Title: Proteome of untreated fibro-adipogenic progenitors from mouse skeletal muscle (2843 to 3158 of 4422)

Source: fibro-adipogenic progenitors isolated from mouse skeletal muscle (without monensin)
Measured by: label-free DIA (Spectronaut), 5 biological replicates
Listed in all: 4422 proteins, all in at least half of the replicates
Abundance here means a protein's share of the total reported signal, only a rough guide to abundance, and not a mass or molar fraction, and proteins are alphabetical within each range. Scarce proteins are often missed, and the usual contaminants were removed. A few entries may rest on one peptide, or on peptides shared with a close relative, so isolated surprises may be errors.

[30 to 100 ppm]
Abat (4-aminobutyrate aminotransferase, mitochondrial) [P61922]
Abca1 (Phospholipid-transporting ATPase ABCA1) [P41233]
Abcd3 (ATP-binding cassette sub-family D member 3) [P55096]
Abcf3 (ATP-binding cassette sub-family F member 3) [Q8K268]
Adam10 (Disintegrin and metalloproteinase domain-containing protein 10) [O35598]
Adam15 (Disintegrin and metalloproteinase domain-containing protein 15) [O88839]
Adam23 (Disintegrin and metalloproteinase domain-containing protein 23) [Q9R1V7]
Adh7 (All-trans-retinol dehydrogenase [NAD(+)] ADH7) [Q64437]
Afap1 (Actin filament-associated protein 1) [Q80YS6]
Akr1b7 (Aldo-keto reductase family 1 member B7) [P21300]
Alpl (Alkaline phosphatase, tissue-nonspecific isozyme) [P09242]
Angptl4 (Angiopoietin-related protein 4) [Q9Z1P8]
Ap1s1 (AP-1 complex subunit sigma-1A) [P61967]
Apbb2 (Amyloid beta precursor protein binding family B member 2) [Q9DBR4]
Apip (Methylthioribulose-1-phosphate dehydratase) [Q9WVQ5]
Apom (Apolipoprotein M) [Q9Z1R3]
Araf (Serine/threonine-protein kinase A-Raf) [P04627]
Arhgef2 (Rho guanine nucleotide exchange factor 2) [Q60875]
Armcx3 (Armadillo repeat-containing X-linked protein 3) [Q8BHS6]
Aspn (Asporin) [Q99MQ4]
Aspscr1 (Tether containing UBX domain for GLUT4) [Q8VBT9]
Asrgl1 (Isoaspartyl peptidase/L-asparaginase) [Q8C0M9]
Atp2c1 (Calcium-transporting ATPase type 2C member 1) [Q80XR2]
Bcas2 (Pre-mRNA-splicing factor SPF27) [Q9D287]
Bcl2l1 (Bcl-2-like protein 1) [Q64373]
Birc6 (Dual E2 ubiquitin-conjugating enzyme/E3 ubiquitin-protein ligase BIRC6) [O88738]
Bles03 (UPF0696 protein C11orf68 homolog) [Q8VD62]
Brcc3 (Lys-63-specific deubiquitinase BRCC36) [P46737]
Bysl (Bystin) [O54825]
Cacna2d1 (Voltage-dependent calcium channel subunit alpha-2/delta-1) [O08532]
Cbfb (Core-binding factor subunit beta) [Q08024]
Cbl (E3 ubiquitin-protein ligase CBL) [P22682]
Ccdc102a (Coiled-coil domain-containing protein 102A) [Q3TMW1]
Ccdc90b (Coiled-coil domain-containing protein 90B, mitochondrial) [Q8C3X2]
Ccn5 (CCN family member 5) [Q9Z0G4]
Ccpg1 (Cell cycle progression protein 1) [Q640L3]
Ccz1 (Vacuolar fusion protein CCZ1 homolog) [Q8C1Y8]
Cdc73 (Parafibromin) [Q8JZM7]
Cdk9 (Cyclin-dependent kinase 9) [Q99J95]
Cers2 (Ceramide synthase 2) [Q924Z4]
Ces1d (Carboxylesterase 1D) [Q8VCT4]
Chchd4 (Mitochondrial intermembrane space import and assembly protein 40) [Q8VEA4]
Chchd6 (MICOS complex subunit Mic25) [Q91VN4]
Cherp (Calcium homeostasis endoplasmic reticulum protein) [Q8CGZ0]
Chmp7 (Charged multivesicular body protein 7) [Q8R1T1]
Chrac1 (Chromatin accessibility complex protein 1) [Q9JKP8]
Clptm1l (Lipid scramblase CLPTM1L) [Q8BXA5]
Cluh (Clustered mitochondria protein homolog) [Q5SW19]
Cnot3 (CCR4-NOT transcription complex subunit 3) [Q8K0V4]
Cnot9 (CCR4-NOT transcription complex subunit 9) [Q9JKY0]
Cnrip1 (CB1 cannabinoid receptor-interacting protein 1) [Q5M8N0]
Coa7 (Cytochrome c oxidase assembly factor 7) [Q921H9]
Cog3 (Conserved oligomeric Golgi complex subunit 3) [Q8CI04]
Cog8 (Conserved oligomeric Golgi complex subunit 8) [Q9JJA2]
Commd2 (COMM domain-containing protein 2) [Q8BXC6]
Commd6 (COMM domain-containing protein 6) [Q3V4B5]
Cops7b (COP9 signalosome complex subunit 7b) [Q8BV13]
Cox7a2l (Cytochrome c oxidase subunit 7A2-like, mitochondrial) [Q61387]
Cpox (Oxygen-dependent coproporphyrinogen-III oxidase, mitochondrial) [P36552]
Crabp2 (Cellular retinoic acid-binding protein 2) [P22935]
Creb1 (Cyclic AMP-responsive element-binding protein 1) [Q01147]
Cul4a (Cullin-4A) [Q3TCH7]
Cx3cl1 (Fractalkine) [O35188]
Cyb5r1 (NADH-cytochrome b5 reductase 1) [Q9DB73]
Cyrib (CYFIP-related Rac1 interactor B) [Q921M7]
Cyth3 (Cytohesin-3) [O08967]
Dad1 (Dolichyl-diphosphooligosaccharide--protein glycosyltransferase subunit DAD1) [P61804]
Dcaf13 (DDB1- and CUL4-associated factor 13) [Q6PAC3]
Ddx3y (ATP-dependent RNA helicase DDX3Y) [Q62095]
Dennd4c (DENN domain-containing protein 4C) [A6H8H2]
Dhcr24 (Delta(24)-sterol reductase) [Q8VCH6]
Dis3 (Exosome complex exonuclease RRP44) [Q9CSH3]
Dlgap4 (Disks large-associated protein 4) [B1AZP2]
Dnajb6 (DnaJ homolog subfamily B member 6) [O54946]
Dnajc19 (Mitochondrial import inner membrane translocase subunit TIM14) [Q9CQV7]
Dok1 (Docking protein 1) [P97465]
Dtnbp1 (Dysbindin) [Q91WZ8]
Dtymk (Thymidylate kinase) [P97930]
Dus3l (tRNA-dihydrouridine(47) synthase [NAD(P)(+)]-like) [Q91XI1]
Dusp3 (Dual specificity protein phosphatase 3) [Q9D7X3]
Eif1a (Eukaryotic translation initiation factor 1A) [Q60872]
Eif2b1 (Translation initiation factor eIF2B subunit alpha) [Q99LC8]
Emc10 (ER membrane protein complex subunit 10) [Q3TAS6]
Emc2 (ER membrane protein complex subunit 2) [Q9CRD2]
Ephb3 (Ephrin type-B receptor 3) [P54754]
Ephx2 (Bifunctional epoxide hydrolase 2) [P34914]
Epm2aip1 (EPM2A-interacting protein 1) [Q8VEH5]
Erap1 (Endoplasmic reticulum aminopeptidase 1) [Q9EQH2]
Ethe1 (Persulfide dioxygenase ETHE1, mitochondrial) [Q9DCM0]
Eva1b (Protein eva-1 homolog B) [Q8K2Y3]
Exoc5 (Exocyst complex component 5) [Q3TPX4]
Exosc2 (Exosome complex component RRP4) [Q8VBV3]
Exosc4 (Exosome complex component RRP41) [Q921I9]
Exosc9 (Exosome complex component RRP45) [Q9JHI7]
Extl3 (Exostosin-like 3) [Q9WVL6]
Fam177a1 (Protein FAM177A1) [Q8BR63]
Fam234a (Protein FAM234A) [Q8C0Z1]
Fblim1 (Filamin-binding LIM protein 1) [Q71FD7]
Fen1 (Flap endonuclease 1) [P39749]
Fosl1 (Fos-related antigen 1) [P48755]
Ftsj3 (pre-rRNA 2'-O-ribose RNA methyltransferase FTSJ3) [Q9DBE9]
Fut11 (GDP-fucose protein O-fucosyltransferase 4) [Q8BHC9]
Fxr2 (RNA-binding protein FXR2) [Q9WVR4]
Gabarapl1 (Gamma-aminobutyric acid receptor-associated protein-like 1) [Q8R3R8]
Gatad2b (Transcriptional repressor p66-beta) [Q8VHR5]
Gatd1 (Glutamine amidotransferase-like class 1 domain-containing protein 1) [Q8BFQ8]
Gemin5 (Gem-associated protein 5) [Q8BX17]
Gid8 (Glucose-induced degradation protein 8 homolog) [Q9D7M1]
Gk/Gk2 (Glycerol kinase) [Q64516]
Glt8d1 (Glycosyltransferase 8 domain-containing protein 1) [Q6NSU3]
Gosr1 (Golgi SNAP receptor complex member 1) [O88630]
Gpd1 (Glycerol-3-phosphate dehydrogenase [NAD(+)], cytoplasmic) [P13707]
Gpx1 (Glutathione peroxidase 1) [P11352]
Gpx4 (Phospholipid hydroperoxide glutathione peroxidase GPX4) [O70325]
Grem2 (Gremlin-2) [O88273]
Gtf2f1 (General transcription factor IIF subunit 1) [Q3THK3]
Hdgfl3 (Hepatoma-derived growth factor-related protein 3) [Q9JMG7]
Hdhd2 (Haloacid dehalogenase-like hydrolase domain-containing protein 2) [Q3UGR5]
Heatr3 (HEAT repeat-containing protein 3) [Q8BQM4]
Ift22 (Intraflagellar transport protein 22 homolog) [Q9DAI2]
Ikbkg (NF-kappa-B essential modulator) [O88522]
Il17ra (Interleukin-17 receptor A) [Q60943]
Impdh1 (Inosine-5'-monophosphate dehydrogenase 1) [P50096]
Kif4 (Chromosome-associated kinesin KIF4) [P33174]
Kifbp (KIF-binding protein) [Q6ZPU9]
Lage3 (EKC/KEOPS complex subunit Lage3) [Q9CR70]
Layn (Layilin) [Q8C351]
Lemd3 (Inner nuclear membrane protein Man1) [Q9WU40]
Lgmn (Legumain) [O89017]
Lig1 (DNA ligase 1) [P37913]
Limd1 (LIM domain-containing protein 1) [Q9QXD8]
Loxl2 (Lysyl oxidase homolog 2) [P58022]
Loxl3 (Lysyl oxidase homolog 3) [Q9Z175]
Lrp10 (Low-density lipoprotein receptor-related protein 10) [Q7TQH7]
Lrrk2 (Leucine-rich repeat serine/threonine-protein kinase 2) [Q5S006]
Mak16 (Protein MAK16 homolog) [Q8BGS0]
Map1lc3a (Microtubule-associated protein 1 light chain 3 alpha) [Q91VR7]
Map4k5 (Mitogen-activated protein kinase kinase kinase kinase 5) [Q8BPM2]
Mapk14 (Mitogen-activated protein kinase 14) [P47811]
Mccc1 (Methylcrotonoyl-CoA carboxylase subunit alpha, mitochondrial) [Q99MR8]
Mcmbp (Mini-chromosome maintenance complex-binding protein) [Q8R3C0]
Mcu (Calcium uniporter protein, mitochondrial) [Q3UMR5]
Mecr (Enoyl-[acyl-carrier-protein] reductase, mitochondrial) [Q9DCS3]
Mettl13 (eEF1A lysine and N-terminal methyltransferase) [Q91YR5]
Mfap1 (Microfibrillar-associated protein 1) [Q9CQU1]
Mfap5 (Microfibrillar-associated protein 5) [Q9QZJ6]
Micos10 (MICOS complex subunit Mic10) [Q7TNS2]
Mmut (Methylmalonyl-CoA mutase, mitochondrial) [P16332]
Mndal (Myeloid cell nuclear differentiation antigen-like protein) [D0QMC3]
Mogs (Mannosyl-oligosaccharide glucosidase) [Q80UM7]
Mov10 (Putative helicase MOV-10) [P23249]
Mpc2 (Mitochondrial pyruvate carrier 2) [Q9D023]
Mrgprf (Mas-related G-protein coupled receptor member F) [Q8VCJ6]
Mrpl11 (Large ribosomal subunit protein uL11m) [Q9CQF0]
Mrpl13 (Large ribosomal subunit protein uL13m) [Q9D1P0]
Mrpl14 (Large ribosomal subunit protein uL14m) [Q9D1I6]
Mrpl28 (Large ribosomal subunit protein bL28m) [Q9D1B9]
Mrpl39 (Large ribosomal subunit protein mL39) [Q9JKF7]
Mrpl40 (Large ribosomal subunit protein mL40) [Q9Z2Q5]
Mrpl43 (Large ribosomal subunit protein mL43) [Q99N89]
Mrps21 (Small ribosomal subunit protein bS21m) [P58059]
Mrps9 (Small ribosomal subunit protein uS9m) [Q9D7N3]
Msra (Mitochondrial peptide methionine sulfoxide reductase) [Q9D6Y7]
Mta1 (Metastasis-associated protein MTA1) [Q8K4B0]
Mtfr1l (Mitochondrial fission regulator 1-like) [Q9CWE0]
Mtmr2 (Phosphatidylinositol-3,5-bisphosphate 3-phosphatase MTMR2) [Q9Z2D1]
Mtmr6 (Phosphatidylinositol-3,5-bisphosphate 3-phosphatase MTMR6) [Q8VE11]
Mtmr9 (Myotubularin-related protein 9) [Q9Z2D0]
Mtrex (Exosome RNA helicase MTR4) [Q9CZU3]
Myoc (Myocilin) [O70624]
Nab2 (NGFI-A-binding protein 2) [Q61127]
Ncbp1 (Nuclear cap-binding protein subunit 1) [Q3UYV9]
Ncln (BOS complex subunit NCLN) [Q8VCM8]
Ndrg3 (Protein NDRG3) [Q9QYF9]
Nemf (Ribosome quality control complex subunit NEMF) [Q8CCP0]
Nif3l1 (NIF3-like protein 1) [Q9EQ80]
Nmd3 (60S ribosomal export protein NMD3) [Q99L48]
Nob1 (RNA-binding protein NOB1) [Q8BW10]
Nt5c2 (Cytosolic purine 5'-nucleotidase) [Q3V1L4]
Nt5c3a (Cytosolic 5'-nucleotidase 3A) [Q9D020]
Ntmt1 (N-terminal Xaa-Pro-Lys N-methyltransferase 1) [Q8R2U4]
Nubp1 (Cytosolic Fe-S cluster assembly factor NUBP1) [Q9R060]
Nubp2 (Cytosolic Fe-S cluster assembly factor NUBP2) [Q9R061]
Numbl (Numb-like protein) [O08919]
Nup133 (Nuclear pore complex protein Nup133) [Q8R0G9]
Nxn (Nucleoredoxin) [P97346]
Oaf (Out at first protein homolog) [Q8QZR4]
Oga (Protein O-GlcNAcase) [Q9EQQ9]
Oplah (5-oxoprolinase) [Q8K010]
Optn (Optineurin) [Q8K3K8]
Os9 (Protein OS-9) [Q8K2C7]
Oxa1l (Mitochondrial inner membrane protein OXA1L) [Q8BGA9]
Pde12 (2',5'-phosphodiesterase 12) [Q3TIU4]
Pdk3 ([Pyruvate dehydrogenase (acetyl-transferring)] kinase isozyme 3, mitochondrial) [Q922H2]
Pdpk1 (3-phosphoinositide-dependent protein kinase 1) [Q9Z2A0]
Pdzrn3 (E3 ubiquitin-protein ligase PDZRN3) [Q69ZS0]
Pes1 (Pescadillo homolog) [Q9EQ61]
Pi15 (Peptidase inhibitor 15) [Q8BS03]
Pik3c3 (Phosphatidylinositol 3-kinase catalytic subunit type 3) [Q6PF93]
Pik3r4 (Phosphoinositide 3-kinase regulatory subunit 4) [Q8VD65]
Pla1a (Phospholipase A1 member A) [Q8VI78]
Plau (Urokinase-type plasminogen activator) [P06869]
Pno1 (RNA-binding protein PNO1) [Q9CPS7]
Poldip2 (Polymerase delta-interacting protein 2) [Q91VA6]
Polr2b (DNA-directed RNA polymerase II subunit RPB2) [Q8CFI7]
Polr2e (DNA-directed RNA polymerases I, II, and III subunit RPABC1) [Q80UW8]
Ppih (Peptidyl-prolyl cis-trans isomerase H) [Q9D868]
Ppp4r2 (Serine/threonine-protein phosphatase 4 regulatory subunit 2) [Q0VGB7]
Ppp6r1 (Serine/threonine-protein phosphatase 6 regulatory subunit 1) [Q7TSI3]
Prkaca (cAMP-dependent protein kinase catalytic subunit alpha) [P05132]
Prkci (Protein kinase C iota type) [Q62074]
Prkra (Interferon-inducible double-stranded RNA-dependent protein kinase activator A) [Q9WTX2]
Prmt3 (Protein arginine N-methyltransferase 3) [Q922H1]
Prpf31 (U4/U6 small nuclear ribonucleoprotein Prp31) [Q8CCF0]
Prpf4 (U4/U6 small nuclear ribonucleoprotein Prp4) [Q9DAW6]
Prxl2a (Peroxiredoxin-like 2A) [Q9CYH2]
Psen1 (Presenilin-1) [P49769]
Pspc1 (Paraspeckle component 1) [Q8R326]
Ptgs1 (Prostaglandin G/H synthase 1) [P22437]
Ptgs2 (Prostaglandin G/H synthase 2) [Q05769]
Ptk2 (Focal adhesion kinase 1) [P34152]
Ptpn12 (Tyrosine-protein phosphatase non-receptor type 12) [P35831]
Q9D937 (Uncharacterized protein C11orf98 homolog)
Rab12 (Ras-related protein Rab-12) [P35283]
Rab3gap1 (Rab3 GTPase-activating protein catalytic subunit) [Q80UJ7]
Rab6a (Ras-related protein Rab-6A) [P35279]
Rabif (Guanine nucleotide exchange factor MSS4) [Q91X96]
Racgap1 (Rac GTPase-activating protein 1) [Q9WVM1]
Rad50 (DNA repair protein RAD50) [P70388]
Rap2b (Ras-related protein Rap-2b) [P61226]
Rbbp5 (Retinoblastoma-binding protein 5) [Q8BX09]
Rbfox2 (RNA binding protein fox-1 homolog 2) [Q8BP71]
Rbm10 (RNA-binding protein 10) [Q99KG3]
Rbmx (RNA-binding motif protein, X chromosome) [Q9WV02]
Rbpms (RNA-binding protein with multiple splicing) [Q9WVB0]
Relch (RAB11-binding protein RELCH) [Q148V7]
Rhot1 (Mitochondrial Rho GTPase 1) [Q8BG51]
Riok1 (Serine/threonine-protein kinase RIO1) [Q922Q2]
Rpap3 (RNA polymerase II-associated protein 3) [Q9D706]
Rps19bp1 (Active regulator of SIRT1) [Q8C6B9]
Rragc (Ras-related GTP-binding protein C) [Q99K70]
Rrp15 (RRP15-like protein) [Q9CYX7]
Sap30bp (SAP30-binding protein) [Q02614]
Sash1 (SAM and SH3 domain-containing protein 1) [P59808]
Scarb1 (Scavenger receptor class B member 1) [Q61009]
Scly (Selenocysteine lyase) [Q9JLI6]
Scoc (Short coiled-coil protein) [Q78YZ6]
Scrib (Protein scribble homolog) [Q80U72]
Sdf4 (45 kDa calcium-binding protein) [Q61112]
Selenof (Selenoprotein F) [Q9ERR7]
Sgcd (Delta-sarcoglycan) [P82347]
Sgpp1 (Sphingosine-1-phosphate phosphatase 1) [Q9JI99]
Sirt2 (NAD-dependent protein deacetylase sirtuin-2) [Q8VDQ8]
Slc20a2 (Sodium-dependent phosphate transporter 2) [Q80UP8]
Slc25a12 (Electrogenic aspartate/glutamate antiporter SLC25A12, mitochondrial) [Q8BH59]
Slc30a1 (Proton-coupled zinc antiporter SLC30A1) [Q60738]
Slc39a14 (Metal cation symporter ZIP14) [Q75N73]
Slirp (SRA stem-loop-interacting RNA-binding protein, mitochondrial) [Q9D8T7]
Slmap (Sarcolemmal membrane-associated protein) [Q3URD3]
Smap (Small acidic protein) [Q9R0P4]
Smarca4 (SWI/SNF-related matrix-associated actin-dependent regulator of chromatin subfamily A member 4) [Q3TKT4]
Smg9 (Nonsense-mediated mRNA decay factor SMG9) [Q9DB90]
Smu1 (WD40 repeat-containing protein SMU1) [Q3UKJ7]
Snta1 (Alpha-1-syntrophin) [Q61234]
Sntb2 (Beta-2-syntrophin) [Q61235]
Srpk1 (SRSF protein kinase 1) [O70551]
Srpx2 (Sushi repeat-containing protein SRPX2) [Q8R054]
Ssu72 (RNA polymerase II subunit A C-terminal domain phosphatase SSU72) [Q9CY97]
Stat2 (Signal transducer and activator of transcription 2) [Q9WVL2]
Stk24 (Serine/threonine-protein kinase 24) [Q99KH8]
Strip1 (Striatin-interacting protein 1) [Q8C079]
Strn4 (Striatin-4) [P58404]
Sts (Steryl-sulfatase) [P50427]
Stx18 (Syntaxin-18) [Q8VDS8]
Sulf1 (Extracellular sulfatase Sulf-1) [Q8K007]
Tbc1d10b (TBC1 domain family member 10B) [Q8BHL3]
Tbc1d17 (TBC1 domain family member 17) [Q8BYH7]
Tbc1d8b (TBC1 domain family member 8B) [A3KGB4]
Tbcd (Tubulin-specific chaperone D) [Q8BYA0]
Tfe3 (Transcription factor E3) [Q64092]
Thoc1 (THO complex subunit 1) [Q8R3N6]
Thoc7 (THO complex subunit 7 homolog) [Q7TMY4]
Timm50 (Mitochondrial import inner membrane translocase subunit TIM50) [Q9D880]
Tjp1 (Tight junction protein 1) [P39447]
Tkfc (Triokinase/FMN cyclase) [Q8VC30]
Tm7sf3 (Transmembrane 7 superfamily member 3) [Q9CRG1]
Tmed3 (Transmembrane emp24 domain-containing protein 3) [Q78IS1]
Tmem120a (Transmembrane protein 120A) [Q8C1E7]
Tprkb (EKC/KEOPS complex subunit Tprkb) [Q8QZZ7]
Trmt112 (Multifunctional methyltransferase subunit TRM112-like protein) [Q9DCG9]
Tspan9 (Tetraspanin-9) [Q8BJU2]
Ttc9c (Tetratricopeptide repeat protein 9C) [Q810A3]
Tulp3 (Tubby-related protein 3) [O88413]
Ube2j1 (Ubiquitin-conjugating enzyme E2 J1) [Q9JJZ4]
Ube4b (Ubiquitin conjugation factor E4 B) [Q9ES00]
Ugt1a6 (UDP-glucuronosyltransferase 1A6) [Q64435]
Unc45a (Protein unc-45 homolog A) [Q99KD5]
Utp18 (U3 small nucleolar RNA-associated protein 18 homolog) [Q5SSI6]
Uxs1 (UDP-glucuronic acid decarboxylase 1) [Q91XL3]
Vamp2 (Vesicle-associated membrane protein 2) [P63044]
Vamp4 (Vesicle-associated membrane protein 4) [O70480]
Vangl1 (Vang-like protein 1) [Q80Z96]
Vps18 (Vacuolar protein sorting-associated protein 18 homolog) [Q8R307]
Vps25 (Vacuolar protein-sorting-associated protein 25) [Q9CQ80]
Vps26c (Vacuolar protein sorting-associated protein 26C) [O35075]
Vps37a (Vacuolar protein sorting-associated protein 37A) [Q8CHS8]
Vps53 (Vacuolar protein sorting-associated protein 53 homolog) [Q8CCB4]
Vwa8 (von Willebrand factor A domain-containing protein 8) [Q8CC88]
Washc3 (WASH complex subunit 3) [Q9CR27]
Xpo5 (Exportin-5) [Q924C1]
Xpot (Exportin-T) [Q9CRT8]
Zbp1 (Z-DNA-binding protein 1) [Q9QY24]
Zbtb8os (Protein archease) [Q505B7]
Zfyve21 (Zinc finger FYVE domain-containing protein 21) [Q8VCM3]
Znf622 (Cytoplasmic 60S subunit biogenesis factor ZNF622) [Q91VY9]
Znrd2 (Protein ZNRD2) [P56873]